## A8K6C9, Insulin-like growth factor II in Homo sapiens

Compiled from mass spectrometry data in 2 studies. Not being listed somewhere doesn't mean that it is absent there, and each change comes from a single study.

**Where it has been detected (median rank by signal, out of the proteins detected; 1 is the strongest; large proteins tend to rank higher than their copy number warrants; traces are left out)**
gingival fibroblasts (Homo sapiens with Human alphaherpesvirus 1) | rank 1600 of 5200 (1 study)
blood platelets | rank 2700 of 4100 (1 study)

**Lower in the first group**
HSV-1 infection 48 h vs 0 h — human gingival fibroblasts cultured in vitro — 1.8x (n=3)